== Mesocricetus auratus Dbn1 Drebrin isoform X2 [A0A1U7QST4] ==

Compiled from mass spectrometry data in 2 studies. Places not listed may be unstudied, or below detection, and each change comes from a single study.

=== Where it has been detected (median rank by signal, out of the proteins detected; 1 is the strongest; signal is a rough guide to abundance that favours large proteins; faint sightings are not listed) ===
- inferior colliculus — #610 of 5000 (1 study)
- BHK-21 cells — #840 of 7000 (1 study)

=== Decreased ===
- hamster BHK-21 fibroblast cells; 4 °C cold exposure vs 37 °C: 1.3x (n=4)